Plasmodium falciparum PF3D7_1201900 – Uncharacterized protein [Q8I626]

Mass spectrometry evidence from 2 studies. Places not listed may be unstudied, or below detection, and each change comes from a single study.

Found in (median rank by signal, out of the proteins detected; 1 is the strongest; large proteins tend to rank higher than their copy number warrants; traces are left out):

cultured cells; #1900 of 3800 (2 studies, 1700 to 2100)
gametocytes; #3100 of 4700 (1 study)

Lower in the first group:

Plasmodium falciparum IGP2 gametocytes in cultured human red blood cells | DPL deletion vs wild type, day 12 | 1.6-fold (n=4)